**Uncharacterized protein (LOC426023), Gallus gallus [A0A1D5P893]**

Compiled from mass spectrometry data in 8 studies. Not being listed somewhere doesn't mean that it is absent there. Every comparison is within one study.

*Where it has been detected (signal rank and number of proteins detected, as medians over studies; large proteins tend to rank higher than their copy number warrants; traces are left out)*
  midbrain: #58 of 5800 (1 study)
  chondrogenic micromass culture: #74 of 5900 (1 study)
  DT40 cells: #240 of 6100 (1 study)
  bursa of Fabricius (Gallus gallus with Reticuloendotheliosis virus): #420 of 5600 (1 study)
  breast muscle: #350 of 1300 (1 study)
  skeletal muscle: #560 of 1000 (1 study)
  liver: #750 of 1200 (1 study)

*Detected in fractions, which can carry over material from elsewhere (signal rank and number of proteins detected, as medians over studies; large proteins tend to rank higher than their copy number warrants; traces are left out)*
  pectoralis major muscle, sarcoplasmic reticulum: #300 of 1700 (1 study)

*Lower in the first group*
  day 6 vs day 1 of chondrogenic culture, in chondrogenic micromass cultures from chicken embryonic limb bud chondroprogenitor cells: 1.8x (n=3)

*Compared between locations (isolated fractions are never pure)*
  migrasomes (collagen) vs cell body, in Gallus gallus embryo cells: 1.7x lower (n=3)
  migrasomes (trypsin) vs cell body, in Gallus gallus embryo cells: 1.7x lower (n=2)